== non-specific serine/threonine protein kinase (SLK), Canis lupus ==

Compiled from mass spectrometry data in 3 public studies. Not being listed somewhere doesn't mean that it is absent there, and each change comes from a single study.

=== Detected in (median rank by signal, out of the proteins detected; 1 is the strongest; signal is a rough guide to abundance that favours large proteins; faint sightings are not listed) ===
• endothelial colony-forming cells: no. 860 of 7200 (1 study)

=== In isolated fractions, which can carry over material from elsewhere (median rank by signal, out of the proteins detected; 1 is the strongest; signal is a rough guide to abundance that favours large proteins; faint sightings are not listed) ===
• MDCK cells, extracellular vesicles: no. 150 of 570 (1 study)

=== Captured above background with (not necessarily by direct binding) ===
• streptavidin pull-downs from canine MDCK cells stably expressing OSBP-TurboID-HA vs streptavidin pull-downs from wild-type canine MDCK cells without TurboID | OSBP-TurboID vs wild-type cells without TurboID | quantified only in DMSO (n=3)